Title: TNPO1, Transportin 1, Gallus gallus

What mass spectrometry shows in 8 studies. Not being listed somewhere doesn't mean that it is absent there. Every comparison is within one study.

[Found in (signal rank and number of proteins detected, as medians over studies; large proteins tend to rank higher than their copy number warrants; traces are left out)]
- midbrain — rank 380 of 5800 (1 study)
- chondrogenic micromass culture — rank 780 of 5900 (1 study)
- DT40 cells — rank 840 of 5100 (2 studies, 250 to 1400)
- embryonic fibroblasts — rank 690 of 2300 (1 study)
- brain — rank 1500 of 6300 (1 study)
- bursa of Fabricius (Gallus gallus with Reticuloendotheliosis virus) — rank 1500 of 5600 (1 study)
- liver — rank 2500 of 5300 (1 study)

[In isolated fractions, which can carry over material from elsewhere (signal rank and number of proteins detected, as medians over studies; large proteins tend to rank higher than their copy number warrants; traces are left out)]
- DT40 cells, chromatin — rank 350 of 4200 (1 study)

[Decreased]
- chondrogenic micromass cultures from chicken embryonic limb bud chondroprogenitor cells | day 6 vs day 1 of chondrogenic culture | 1.6x (n=3)